# UBC13 (Ubiquitin-conjugating enzyme E2 13), Arabidopsis thaliana

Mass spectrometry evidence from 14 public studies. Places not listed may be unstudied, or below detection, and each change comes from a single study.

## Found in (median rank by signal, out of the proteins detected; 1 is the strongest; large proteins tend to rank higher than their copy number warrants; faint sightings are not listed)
- cell suspension culture [rank 1500 of 4800 (1 study)]
- leaf [rank 1600 of 2800 (1 study)]
- seedling [rank 2200 of 5400 (4 studies, 1300 to 3700)]
- root [rank 2600 of 6600 (5 studies, 2100 to 4600)]
- seed [rank 3700 of 7800 (1 study)]

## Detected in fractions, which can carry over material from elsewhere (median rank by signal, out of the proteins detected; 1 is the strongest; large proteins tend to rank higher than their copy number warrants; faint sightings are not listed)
- cell suspension culture, soluble fraction [rank 200 of 6000 (1 study)]

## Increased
- Arabidopsis thaliana plants; carbon starvation vs control with carbon, in atg5 knockout: 1.6-fold (n=4)
- Arabidopsis thaliana plants; nitrogen starvation vs control with nitrogen, in atg8 nine-gene mutant: 1.5-fold (n=4)